# Ser-Trp

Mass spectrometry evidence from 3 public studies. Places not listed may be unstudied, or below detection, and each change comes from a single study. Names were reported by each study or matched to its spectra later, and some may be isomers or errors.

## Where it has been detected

* cultured cells (Fusobacterium nucleatum) | 1 study
* cultured cells (Veillonella parvula) | 1 study
* small intestine lumen (microbial community with Homo sapiens) | 1 study
* stool (microbial community with Homo sapiens) | 1 study
* feces (microbial community with Homo sapiens) | 1 study

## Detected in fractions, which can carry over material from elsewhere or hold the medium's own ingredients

* cultured cells, culture medium (Veillonella parvula) | 1 study

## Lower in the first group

* 48 h vs 6 h of growth in Mega medium, in anaerobic liquid cultures of Fusobacterium nucleatum (cells and medium): 1.6-fold (n=3)